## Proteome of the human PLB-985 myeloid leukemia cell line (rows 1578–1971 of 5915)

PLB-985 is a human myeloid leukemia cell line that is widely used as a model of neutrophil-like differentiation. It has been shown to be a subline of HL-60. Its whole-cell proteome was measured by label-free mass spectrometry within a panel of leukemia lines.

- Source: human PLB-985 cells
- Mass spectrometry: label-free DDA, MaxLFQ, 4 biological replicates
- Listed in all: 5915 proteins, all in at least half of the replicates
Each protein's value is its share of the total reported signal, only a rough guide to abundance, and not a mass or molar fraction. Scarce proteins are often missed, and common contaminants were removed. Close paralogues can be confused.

1578. SUPV3L1 – ATP-dependent RNA helicase SUPV3L1, mitochondrial  94 ppm
1579. KIF2C – Kinesin-like protein KIF2C  94 ppm
1580. TBCE – Tubulin-specific chaperone E  94 ppm
1581. GTF2F1 – General transcription factor IIF subunit 1  94 ppm
1582. WDR3 – WD repeat-containing protein 3  93 ppm
1583. PSMB6 – Proteasome subunit beta type-6  93 ppm
1584. PRRC2A – Protein PRRC2A  93 ppm
1585. PLCB2 – 1-phosphatidylinositol 4,5-bisphosphate phosphodiesterase beta-2  93 ppm
1586. RBM15 – RNA-binding protein 15  93 ppm
1587. SRSF5 – Serine/arginine-rich splicing factor 5  93 ppm
1588. KIF2A – Kinesin-like protein KIF2A  93 ppm
1589. NPC2 – NPC intracellular cholesterol transporter 2  93 ppm
1590. GIGYF2 – GRB10-interacting GYF protein 2  93 ppm
1591. NUDCD1 – NudC domain-containing protein 1  93 ppm
1592. DAP3 – Small ribosomal subunit protein mS29  93 ppm
1593. EIF2B1 – Translation initiation factor eIF2B subunit alpha  93 ppm
1594. PAFAH1B2 – Platelet-activating factor acetylhydrolase IB subunit alpha2  92 ppm
1595. GALNT2 – Polypeptide N-acetylgalactosaminyltransferase 2  92 ppm
1596. MADD – MAP kinase-activating death domain protein  92 ppm
1597. POMP – Proteasome maturation protein  92 ppm
1598. MIPEP – Mitochondrial intermediate peptidase  92 ppm
1599. RECQL – ATP-dependent DNA helicase Q1  92 ppm
1600. TIMM9 – Mitochondrial import inner membrane translocase subunit Tim9  92 ppm
1601. ZNRD2 – Protein ZNRD2  92 ppm
1602. SLC25A13 – Electrogenic aspartate/glutamate antiporter SLC25A13, mitochondrial  92 ppm
1603. KIF4A – Chromosome-associated kinesin KIF4A  92 ppm
1604. NIPSNAP2 – Protein NipSnap homolog 2  92 ppm
1605. ACOT7 – Cytosolic acyl coenzyme A thioester hydrolase  92 ppm
1606. UBR5 – E3 ubiquitin-protein ligase UBR5  92 ppm
1607. ESF1 – ESF1 homolog  92 ppm
1608. MRPL1 – Large ribosomal subunit protein uL1m  92 ppm
1609. PBRM1 – Protein polybromo-1  91 ppm
1610. ZC3H11A – Zinc finger CCCH domain-containing protein 11A  91 ppm
1611. PWP2 – Periodic tryptophan protein 2 homolog  91 ppm
1612. SCAMP1 – Secretory carrier-associated membrane protein 1  91 ppm
1613. CARS2 – Probable cysteine--tRNA ligase, mitochondrial  91 ppm
1614. TPX2 – Targeting protein for Xklp2  91 ppm
1615. GIT2 – ARF GTPase-activating protein GIT2  91 ppm
1616. CLPB – Mitochondrial disaggregase  91 ppm
1617. MRPS7 – Small ribosomal subunit protein uS7m  91 ppm
1618. RAB6A – Ras-related protein Rab-6A  91 ppm
1619. ABHD10 – Palmitoyl-protein thioesterase ABHD10, mitochondrial  91 ppm
1620. TIMM8B – Mitochondrial import inner membrane translocase subunit Tim8 B  91 ppm
1621. GRSF1 – G-rich sequence factor 1  91 ppm
1622. LYZ – Lysozyme C  91 ppm
1623. HGH1 – Protein HGH1 homolog  91 ppm
1624. POLRMT – DNA-directed RNA polymerase, mitochondrial  90 ppm
1625. GPATCH4 – G patch domain-containing protein 4  90 ppm
1626. AP3D1 – AP-3 complex subunit delta-1  90 ppm
1627. PSMD14 – 26S proteasome non-ATPase regulatory subunit 14  90 ppm
1628. UFL1 – E3 UFM1-protein ligase 1  90 ppm
1629. DDX10 – Probable ATP-dependent RNA helicase DDX10  90 ppm
1630. CERS2 – Ceramide synthase 2  90 ppm
1631. RAE1 – mRNA export factor RAE1  90 ppm
1632. HPCAL1 – Hippocalcin-like protein 1  89 ppm
1633. AKAP8 – A-kinase anchor protein 8  89 ppm
1634. ARPC5L – Actin-related protein 2/3 complex subunit 5-like protein  88 ppm
1635. NDUFS6 – NADH dehydrogenase [ubiquinone] iron-sulfur protein 6, mitochondrial  88 ppm
1636. POLR2H – DNA-directed RNA polymerases I, II, and III subunit RPABC3  88 ppm
1637. BCAS2 – Pre-mRNA-splicing factor SPF27  88 ppm
1638. DNAJA3 – DnaJ homolog subfamily A member 3, mitochondrial  88 ppm
1639. NUP188 – Nucleoporin NUP188  88 ppm
1640. GNAS – Guanine nucleotide-binding protein G(s) subunit alpha isoforms short  88 ppm
1641. BICD2 – Protein bicaudal D homolog 2  88 ppm
1642. NDUFA10 – NADH dehydrogenase [ubiquinone] 1 alpha subcomplex subunit 10, mitochondrial  88 ppm
1643. ZPR1 – Zinc finger protein ZPR1  87 ppm
1644. NIPBL – Nipped-B-like protein  87 ppm
1645. GATAD2A – Transcriptional repressor p66-alpha  87 ppm
1646. AARSD1 – Alanyl-tRNA editing protein Aarsd1  87 ppm
1647. LAMTOR5 – Ragulator complex protein LAMTOR5  87 ppm
1648. UTP15 – U3 small nucleolar RNA-associated protein 15 homolog  87 ppm
1649. SPAG9 – C-Jun-amino-terminal kinase-interacting protein 4  87 ppm
1650. HMGB3 – High mobility group protein B3  87 ppm
1651. SUN2 – SUN domain-containing protein 2  87 ppm
1652. PSMB5 – Proteasome subunit beta type-5  87 ppm
1653. DHX16 – Pre-mRNA-splicing factor ATP-dependent RNA helicase DHX16  87 ppm
1654. EMG1 – Ribosomal RNA small subunit methyltransferase NEP1  87 ppm
1655. GBF1 – Golgi-specific brefeldin A-resistance guanine nucleotide exchange factor 1  87 ppm
1656. DDX50 – ATP-dependent RNA helicase DDX50  86 ppm
1657. PELP1 – Proline-, glutamic acid- and leucine-rich protein 1  86 ppm
1658. MRPL39 – Large ribosomal subunit protein mL39  86 ppm
1659. DDX20 – Probable ATP-dependent RNA helicase DDX20  86 ppm
1660. RPL38 – Large ribosomal subunit protein eL38  86 ppm
1661. NADK2 – NAD kinase 2, mitochondrial  86 ppm
1662. NFS1 – Cysteine desulfurase  86 ppm
1663. UNC45A – Protein unc-45 homolog A  85 ppm
1664. RAB3GAP1 – Rab3 GTPase-activating protein catalytic subunit  85 ppm
1665. CSRP1 – Cysteine and glycine-rich protein 1  85 ppm
1666. ZW10 – Centromere/kinetochore protein zw10 homolog  85 ppm
1667. FKBP3 – Peptidyl-prolyl cis-trans isomerase FKBP3  85 ppm
1668. PPIH – Peptidyl-prolyl cis-trans isomerase H  85 ppm
1669. FAM136A – Protein FAM136A  85 ppm
1670. NAXE – NAD(P)H-hydrate epimerase  85 ppm
1671. CNP – 2',3'-cyclic-nucleotide 3'-phosphodiesterase  85 ppm
1672. CRKL – Crk-like protein  85 ppm
1673. TRIP13 – Pachytene checkpoint protein 2 homolog  85 ppm
1674. PNPO – Pyridoxine-5'-phosphate oxidase  85 ppm
1675. DSC2 – Desmocollin-2  85 ppm
1676. EEFSEC – Selenocysteine-specific elongation factor  85 ppm
1677. MAP2K2 – Dual specificity mitogen-activated protein kinase kinase 2  84 ppm
1678. CTNNBL1 – Beta-catenin-like protein 1  84 ppm
1679. BOD1L1 – Biorientation of chromosomes in cell division protein 1-like 1  84 ppm
1680. SPTLC1 – Serine palmitoyltransferase 1  84 ppm
1681. NDUFS7 – NADH dehydrogenase [ubiquinone] iron-sulfur protein 7, mitochondrial  84 ppm
1682. ELAC2 – Zinc phosphodiesterase ELAC protein 2  84 ppm
1683. RPL37A – Ribosomal protein L37a  84 ppm
1684. TUBA1A – Tubulin alpha-1A chain  84 ppm
1685. NCAPH – Condensin complex subunit 2  84 ppm
1686. GPS1 – COP9 signalosome complex subunit 1  84 ppm
1687. POLR2C – DNA-directed RNA polymerase II subunit RPB3  83 ppm
1688. PIGS – GPI-anchor transamidase component PIGS  83 ppm
1689. SDHB – Succinate dehydrogenase [ubiquinone] iron-sulfur subunit, mitochondrial  83 ppm
1690. PMVK – Phosphomevalonate kinase  83 ppm
1691. ANXA4 – Annexin A4  83 ppm
1692. DNAJC2 – DnaJ homolog subfamily C member 2  83 ppm
1693. MEMO1 – Protein MEMO1  83 ppm
1694. MPHOSPH10 – U3 small nucleolar ribonucleoprotein protein MPP10  83 ppm
1695. UBA5 – Ubiquitin-like modifier-activating enzyme 5  83 ppm
1696. DNPEP – Aspartyl aminopeptidase  83 ppm
1697. UTP6 – U3 small nucleolar RNA-associated protein 6 homolog  83 ppm
1698. ATG7 – Ubiquitin-like modifier-activating enzyme ATG7  83 ppm
1699. IMPDH1 – Inosine-5'-monophosphate dehydrogenase 1  83 ppm
1700. ITGA5 – Integrin alpha-5  82 ppm
1701. SURF4 – Surfeit locus protein 4  82 ppm
1702. POLR1E – DNA-directed RNA polymerase I subunit RPA49  82 ppm
1703. TMEM214 – Transmembrane protein 214  82 ppm
1704. CARHSP1 – Calcium-regulated heat-stable protein 1  82 ppm
1705. TRRAP – Transformation/transcription domain-associated protein  82 ppm
1706. POLD2 – DNA polymerase delta subunit 2  82 ppm
1707. RAB35 – Ras-related protein Rab-35  82 ppm
1708. WDR82 – WD repeat-containing protein 82  82 ppm
1709. VPS25 – Vacuolar protein-sorting-associated protein 25  82 ppm
1710. MEPCE – 7SK snRNA methylphosphate capping enzyme  82 ppm
1711. ATAD2 – ATPase family AAA domain-containing protein 2  82 ppm
1712. CEP170 – Centrosomal protein of 170 kDa  82 ppm
1713. ATG3 – Ubiquitin-like-conjugating enzyme ATG3  82 ppm
1714. OSBP – Oxysterol-binding protein 1  82 ppm
1715. PLAA – Phospholipase A-2-activating protein  82 ppm
1716. P3H1 – Prolyl 3-hydroxylase 1  82 ppm
1717. ALOX5AP – Arachidonate 5-lipoxygenase-activating protein  82 ppm
1718. NUP43 – Nucleoporin Nup43  81 ppm
1719. PARVG – Gamma-parvin  81 ppm
1720. TLN2 – Talin-2  81 ppm
1721. GCA – Grancalcin  81 ppm
1722. RPRD2 – Regulation of nuclear pre-mRNA domain-containing protein 2  81 ppm
1723. UFC1 – Ubiquitin-fold modifier-conjugating enzyme 1  81 ppm
1724. MGST1 – Microsomal glutathione S-transferase 1  81 ppm
1725. GLB1 – Beta-galactosidase  81 ppm
1726. TOMM34 – Mitochondrial import receptor subunit TOM34  81 ppm
1727. PLPBP – Pyridoxal phosphate homeostasis protein  81 ppm
1728. ABLIM1 – Actin-binding LIM protein 1  81 ppm
1729. NOSIP – Nitric oxide synthase-interacting protein  81 ppm
1730. OSBPL8 – Oxysterol-binding protein-related protein 8  81 ppm
1731. HNRNPH2 – Heterogeneous nuclear ribonucleoprotein H2  81 ppm
1732. DIAPH2 – Protein diaphanous homolog 2  81 ppm
1733. KRR1 – KRR1 small subunit processome component homolog  81 ppm
1734. NFKB1 – Nuclear factor NF-kappa-B p105 subunit  81 ppm
1735. PDIA5 – Protein disulfide-isomerase A5  81 ppm
1736. SDAD1 – Protein SDA1 homolog  81 ppm
1737. PPIP5K2 – Inositol hexakisphosphate and diphosphoinositol-pentakisphosphate kinase 2  80 ppm
1738. PSTPIP2 – Proline-serine-threonine phosphatase-interacting protein 2  80 ppm
1739. MRPS31 – Small ribosomal subunit protein mS31  80 ppm
1740. BIN2 – Bridging integrator 2  80 ppm
1741. ABHD14B – Putative protein-lysine deacylase ABHD14B  80 ppm
1742. WDR75 – WD repeat-containing protein 75  80 ppm
1743. TBCD – Tubulin-specific chaperone D  80 ppm
1744. TRIP6 – Thyroid receptor-interacting protein 6  80 ppm
1745. TARS2 – Threonine--tRNA ligase, mitochondrial  80 ppm
1746. RBM27 – RNA-binding protein 27  80 ppm
1747. WAPL – Wings apart-like protein homolog  80 ppm
1748. MORF4L1 – Mortality factor 4-like protein 1  80 ppm
1749. SIN3A – Paired amphipathic helix protein Sin3a  80 ppm
1750. AARS2 – Alanine--tRNA ligase, mitochondrial  80 ppm
1751. PSMG1 – Proteasome assembly chaperone 1  80 ppm
1752. NUFIP2 – FMR1-interacting protein NUFIP2  79 ppm
1753. MRPL15 – Large ribosomal subunit protein uL15m  79 ppm
1754. RASAL3 – RAS protein activator like-3  79 ppm
1755. PIN1 – Peptidyl-prolyl cis-trans isomerase NIMA-interacting 1  79 ppm
1756. TRIM4 – E3 ubiquitin-protein ligase TRIM4  79 ppm
1757. AP1M1 – AP-1 complex subunit mu-1  79 ppm
1758. DNAJC13 – DnaJ homolog subfamily C member 13  79 ppm
1759. TXNDC9 – Thioredoxin domain-containing protein 9  79 ppm
1760. NEMF – Ribosome quality control complex subunit NEMF  79 ppm
1761. WDR74 – WD repeat-containing protein 74  79 ppm
1762. STX7 – Syntaxin-7  79 ppm
1763. WDR18 – WD repeat-containing protein 18  79 ppm
1764. LPXN – Leupaxin  79 ppm
1765. SNRPF – Small nuclear ribonucleoprotein F  79 ppm
1766. PTPN7 – Tyrosine-protein phosphatase non-receptor type 7  78 ppm
1767. POLR1C – DNA-directed RNA polymerases I and III subunit RPAC1  78 ppm
1768. MRPS23 – Small ribosomal subunit protein mS23  78 ppm
1769. NPLOC4 – Nuclear protein localization protein 4 homolog  78 ppm
1770. PLXNA1 – Plexin-A1  78 ppm
1771. DCAF13 – DDB1- and CUL4-associated factor 13  78 ppm
1772. CBFB – Core-binding factor subunit beta  78 ppm
1773. OGFR – Opioid growth factor receptor  78 ppm
1774. ATP5MK – ATP synthase F(0) complex subunit k, mitochondrial  78 ppm
1775. NXF1 – Nuclear RNA export factor 1  78 ppm
1776. AK6 – Adenylate kinase isoenzyme 6  78 ppm
1777. MTPAP – Poly(A) RNA polymerase, mitochondrial  78 ppm
1778. CBR1 – Carbonyl reductase [NADPH] 1  78 ppm
1779. ILK – Scaffold protein ILK  78 ppm
1780. H1-5 – Histone H1.5  78 ppm
1781. ARID3A – AT-rich interactive domain-containing protein 3A  78 ppm
1782. PPP1R7 – Protein phosphatase 1 regulatory subunit 7  78 ppm
1783. NCAPG – Condensin complex subunit 3  78 ppm
1784. MRPL13 – Large ribosomal subunit protein uL13m  78 ppm
1785. DGKZ – Diacylglycerol kinase zeta  77 ppm
1786. CCDC86 – Coiled-coil domain-containing protein 86  77 ppm
1787. USP15 – Ubiquitin carboxyl-terminal hydrolase 15  77 ppm
1788. UTP18 – U3 small nucleolar RNA-associated protein 18 homolog  77 ppm
1789. CDC40 – Pre-mRNA-processing factor 17  77 ppm
1790. PAIP1 – Polyadenylate-binding protein-interacting protein 1  77 ppm
1791. HDGFL2 – Hepatoma-derived growth factor-related protein 2  77 ppm
1792. TRMT1 – tRNA (guanine(26)-N(2))-dimethyltransferase  77 ppm
1793. NCF1/NCF1B/NCF1C – Neutrophil cytosol factor 1  77 ppm
1794. CD63 – CD63 antigen  77 ppm
1795. CIAO1 – Probable cytosolic iron-sulfur protein assembly protein CIAO1  77 ppm
1796. FAF1 – FAS-associated factor 1  77 ppm
1797. RAB3GAP2 – Rab3 GTPase-activating protein non-catalytic subunit  77 ppm
1798. FRG1 – Protein FRG1  76 ppm
1799. SNX27 – Sorting nexin-27  76 ppm
1800. ATP5PF – ATP synthase peripheral stalk subunit F6, mitochondrial  76 ppm
1801. CTSS – Cathepsin S  76 ppm
1802. MTX2 – Metaxin-2  76 ppm
1803. EIF2B3 – Translation initiation factor eIF2B subunit gamma  76 ppm
1804. IPO11 – Importin-11  76 ppm
1805. PDHX – Pyruvate dehydrogenase protein X component, mitochondrial  76 ppm
1806. PUS7 – Pseudouridylate synthase 7 homolog  76 ppm
1807. SLC27A2 – Long-chain fatty acid transport protein 2  76 ppm
1808. PYGB – Glycogen phosphorylase, brain form  76 ppm
1809. RAB11FIP1 – Rab11 family-interacting protein 1  76 ppm
1810. COPS5 – COP9 signalosome complex subunit 5  76 ppm
1811. CZIB – CXXC motif containing zinc binding protein  76 ppm
1812. MRPL19 – Large ribosomal subunit protein bL19m  76 ppm
1813. SERF2 – Small EDRK-rich factor 2  76 ppm
1814. ADGRE5 – Adhesion G protein-coupled receptor E5  76 ppm
1815. CAPNS1 – Calpain small subunit 1  76 ppm
1816. TUBGCP3 – Gamma-tubulin complex component 3  75 ppm
1817. ARSB – Arylsulfatase B  75 ppm
1818. YTHDF3 – YTH domain-containing family protein 3  75 ppm
1819. DUSP23 – Dual specificity protein phosphatase 23  75 ppm
1820. NDUFAF2 – NADH dehydrogenase [ubiquinone] 1 alpha subcomplex assembly factor 2  75 ppm
1821. IKBIP – Inhibitor of nuclear factor kappa-B kinase-interacting protein  75 ppm
1822. CDC73 – Parafibromin  75 ppm
1823. SORL1 – Sortilin-related receptor  75 ppm
1824. ACSL3 – Fatty acid CoA ligase Acsl3  75 ppm
1825. AP2A2 – AP-2 complex subunit alpha-2  75 ppm
1826. NDUFA13 – NADH dehydrogenase [ubiquinone] 1 alpha subcomplex subunit 13  75 ppm
1827. CUL2 – Cullin-2  75 ppm
1828. RNASEH2C – Ribonuclease H2 subunit C  75 ppm
1829. UBE2O – (E3-independent) E2 ubiquitin-conjugating enzyme  75 ppm
1830. POLDIP2 – Polymerase delta-interacting protein 2  75 ppm
1831. WIPF1 – WAS/WASL-interacting protein family member 1  75 ppm
1832. RAB1B – Ras-related protein Rab-1B  75 ppm
1833. MAD2L1 – Mitotic spindle assembly checkpoint protein MAD2A  74 ppm
1834. TNFAIP8 – Tumor necrosis factor alpha-induced protein 8  74 ppm
1835. ZC3H14 – Zinc finger CCCH domain-containing protein 14  74 ppm
1836. STAT3 – Signal transducer and activator of transcription 3  74 ppm
1837. SETX – Probable helicase senataxin  74 ppm
1838. ATL2 – Atlastin-2  74 ppm
1839. DYNLL1 – Dynein light chain 1, cytoplasmic  74 ppm
1840. JPT2 – Jupiter microtubule associated homolog 2  74 ppm
1841. MCCC1 – Methylcrotonoyl-CoA carboxylase subunit alpha, mitochondrial  74 ppm
1842. DDX52 – Probable ATP-dependent RNA helicase DDX52  74 ppm
1843. RREB1 – Ras-responsive element-binding protein 1  74 ppm
1844. ELF1 – ETS-related transcription factor Elf-1  74 ppm
1845. POLR1G – DNA-directed RNA polymerase I subunit RPA34  73 ppm
1846. CLPP – ATP-dependent Clp protease proteolytic subunit, mitochondrial  73 ppm
1847. VCPIP1 – Deubiquitinating protein VCPIP1  73 ppm
1848. PCID2 – PCI domain-containing protein 2  73 ppm
1849. PSMD10 – 26S proteasome non-ATPase regulatory subunit 10  73 ppm
1850. DIDO1 – Death-inducer obliterator 1  73 ppm
1851. VPS26A – Vacuolar protein sorting-associated protein 26A  73 ppm
1852. SCAF8 – SR-related and CTD-associated factor 8  73 ppm
1853. ARFGAP2 – ADP-ribosylation factor GTPase-activating protein 2  73 ppm
1854. MRPS34 – Small ribosomal subunit protein mS34  73 ppm
1855. PKN1 – Serine/threonine-protein kinase N1  73 ppm
1856. ADAM10 – Disintegrin and metalloproteinase domain-containing protein 10  73 ppm
1857. PHF6 – PHD finger protein 6  73 ppm
1858. SNAP23 – Synaptosomal-associated protein 23  73 ppm
1859. TUBA1C – Tubulin alpha-1C chain  73 ppm
1860. ALDH9A1 – 4-trimethylaminobutyraldehyde dehydrogenase  72 ppm
1861. MRPS30 – Large ribosomal subunit protein mL65  72 ppm
1862. XRCC1 – DNA repair protein XRCC1  72 ppm
1863. RPS10 – Small ribosomal subunit protein eS10  72 ppm
1864. IMPA1 – Inositol monophosphatase 1  72 ppm
1865. PAPOLA – Poly(A) polymerase alpha  72 ppm
1866. COX7C – Cytochrome c oxidase subunit 7C, mitochondrial  72 ppm
1867. XPO4 – Exportin-4  72 ppm
1868. ZMYM3 – Zinc finger MYM-type protein 3  72 ppm
1869. GOLGA3 – Golgin subfamily A member 3  72 ppm
1870. RRP7A – Ribosomal RNA-processing protein 7 homolog A  72 ppm
1871. ATP6V1E1 – V-type proton ATPase subunit E 1  72 ppm
1872. ATP5ME – ATP synthase F(0) complex subunit e, mitochondrial  72 ppm
1873. AATF – Protein AATF  72 ppm
1874. MAPK14 – Mitogen-activated protein kinase 14  72 ppm
1875. SMAP – Small acidic protein  72 ppm
1876. CCDC22 – Coiled-coil domain-containing protein 22  72 ppm
1877. MSTO1 – Protein misato homolog 1  71 ppm
1878. PPP1R8 – Nuclear inhibitor of protein phosphatase 1  71 ppm
1879. KIFC1 – Kinesin-like protein KIFC1  71 ppm
1880. SEL1L – Protein sel-1 homolog 1  71 ppm
1881. TP53BP1 – TP53-binding protein 1  71 ppm
1882. ACAA1 – 3-ketoacyl-CoA thiolase, peroxisomal  71 ppm
1883. CHD1 – Chromodomain-helicase-DNA-binding protein 1  71 ppm
1884. SMNDC1 – Survival of motor neuron-related-splicing factor 30  71 ppm
1885. GINS3 – DNA replication complex GINS protein PSF3  71 ppm
1886. CUTA – Protein CutA  71 ppm
1887. PGP – Glycerol-3-phosphate phosphatase  71 ppm
1888. PPIL1 – Peptidyl-prolyl cis-trans isomerase-like 1  71 ppm
1889. DEF6 – Differentially expressed in FDCP 6 homolog  71 ppm
1890. RPRD1B – Regulation of nuclear pre-mRNA domain-containing protein 1B  71 ppm
1891. SEC23IP – SEC23-interacting protein  70 ppm
1892. CRYZ – Quinone oxidoreductase  70 ppm
1893. PDCL3 – Phosducin-like protein 3  70 ppm
1894. GMDS – GDP-mannose 4,6 dehydratase  70 ppm
1895. SMPDL3B – Acid sphingomyelinase-like phosphodiesterase 3b  70 ppm
1896. PGRMC2 – Membrane-associated progesterone receptor component 2  70 ppm
1897. PPIG – Peptidyl-prolyl cis-trans isomerase G  70 ppm
1898. CD59 – CD59 glycoprotein  70 ppm
1899. FAM114A2 – Protein FAM114A2  70 ppm
1900. GLMN – Glomulin  70 ppm
1901. RTF1 – RNA polymerase-associated protein RTF1 homolog  70 ppm
1902. ARHGAP25 – Rho GTPase-activating protein 25  70 ppm
1903. APOE – Apolipoprotein E  70 ppm
1904. LIMS1 – LIM and senescent cell antigen-like-containing domain protein 1  70 ppm
1905. ATAD1 – Outer mitochondrial transmembrane helix translocase  70 ppm
1906. SCPEP1 – Retinoid-inducible serine carboxypeptidase  70 ppm
1907. LCLAT1 – Lysocardiolipin acyltransferase 1  70 ppm
1908. GEMIN4 – Gem-associated protein 4  70 ppm
1909. SURF6 – Surfeit locus protein 6  70 ppm
1910. AKR7A2 – Aflatoxin B1 aldehyde reductase member 2  70 ppm
1911. EDC3 – Enhancer of mRNA-decapping protein 3  69 ppm
1912. SLC29A1 – Equilibrative nucleoside transporter 1  69 ppm
1913. TERF2IP – Telomeric repeat-binding factor 2-interacting protein 1  69 ppm
1914. NIPSNAP3A – Protein NipSnap homolog 3A  69 ppm
1915. WDR55 – WD repeat-containing protein 55  69 ppm
1916. UTP4 – U3 small nucleolar RNA-associated protein 4 homolog  69 ppm
1917. OXA1L – Mitochondrial inner membrane protein OXA1L  69 ppm
1918. DHX38 – Pre-mRNA-splicing factor ATP-dependent RNA helicase PRP16  69 ppm
1919. EPS15 – Epidermal growth factor receptor substrate 15  69 ppm
1920. CDK12 – Cyclin-dependent kinase 12  69 ppm
1921. MRPL50 – Large ribosomal subunit protein mL50  69 ppm
1922. MAP2K3 – Dual specificity mitogen-activated protein kinase kinase 3  69 ppm
1923. CWC22 – Pre-mRNA-splicing factor CWC22 homolog  69 ppm
1924. YME1L1 – ATP-dependent zinc metalloprotease YME1L1  69 ppm
1925. SSR3 – Translocon-associated protein subunit gamma  69 ppm
1926. AP2M1 – AP-2 complex subunit mu  69 ppm
1927. PIN4 – Peptidyl-prolyl cis-trans isomerase NIMA-interacting 4  69 ppm
1928. GGCT – Gamma-glutamylcyclotransferase  69 ppm
1929. STK4 – Serine/threonine-protein kinase 4  68 ppm
1930. LPCAT1 – Lysophosphatidylcholine acyltransferase 1  68 ppm
1931. SFXN3 – Sideroflexin-3  68 ppm
1932. AAAS – Aladin  68 ppm
1933. LSM4 – U6 snRNA-associated Sm-like protein LSm4  68 ppm
1934. GAK – Cyclin-G-associated kinase  68 ppm
1935. UBQLN4 – Ubiquilin-4  68 ppm
1936. NDUFV3 – NADH dehydrogenase [ubiquinone] flavoprotein 3, mitochondrial  68 ppm
1937. MCFD2 – Multiple coagulation factor deficiency protein 2  68 ppm
1938. NELFA – Negative elongation factor A  68 ppm
1939. TBC1D15 – TBC1 domain family member 15  68 ppm
1940. DDRGK1 – DDRGK domain-containing protein 1  68 ppm
1941. GATAD2B – Transcriptional repressor p66-beta  68 ppm
1942. ETHE1 – Persulfide dioxygenase ETHE1, mitochondrial  68 ppm
1943. CCDC12 – Coiled-coil domain-containing protein 12  68 ppm
1944. EPS15L1 – Epidermal growth factor receptor substrate 15-like 1  67 ppm
1945. ATP13A1 – Endoplasmic reticulum transmembrane helix translocase  67 ppm
1946. MTAP – S-methyl-5'-thioadenosine phosphorylase  67 ppm
1947. PMM2 – Phosphomannomutase 2  67 ppm
1948. PRG2 – Bone marrow proteoglycan  67 ppm
1949. ELOA – Elongin-A  67 ppm
1950. NUP88 – Nuclear pore complex protein Nup88  67 ppm
1951. TMED5 – Transmembrane emp24 domain-containing protein 5  67 ppm
1952. DUS3L – tRNA-dihydrouridine(47) synthase [NAD(P)(+)]-like  67 ppm
1953. SCAF11 – Protein SCAF11  67 ppm
1954. LUC7L – Putative RNA-binding protein Luc7-like 1  67 ppm
1955. LAS1L – Ribosomal biogenesis protein LAS1L  67 ppm
1956. RBBP6 – E3 ubiquitin-protein ligase RBBP6  67 ppm
1957. PIGT – GPI-anchor transamidase component PIGT  67 ppm
1958. WDR46 – WD repeat-containing protein 46  67 ppm
1959. PPP2R1B – Serine/threonine-protein phosphatase 2A 65 kDa regulatory subunit A beta isoform  66 ppm
1960. CLIC4 – Chloride intracellular channel protein 4  66 ppm
1961. NTPCR – Cancer-related nucleoside-triphosphatase  66 ppm
1962. NUDCD2 – NudC domain-containing protein 2  66 ppm
1963. NDUFAF4 – NADH dehydrogenase [ubiquinone] 1 alpha subcomplex assembly factor 4  66 ppm
1964. RPIA – Ribose-5-phosphate isomerase  66 ppm
1965. NELFB – Negative elongation factor B  66 ppm
1966. TMX2 – Thioredoxin-related transmembrane protein 2  66 ppm
1967. DCK – Deoxycytidine kinase  66 ppm
1968. RCOR1 – REST corepressor 1  66 ppm
1969. POLE3 – DNA polymerase epsilon subunit 3  66 ppm
1970. POLR1B – DNA-directed RNA polymerase I subunit RPA2  66 ppm
1971. ENOPH1 – Enolase-phosphatase E1  66 ppm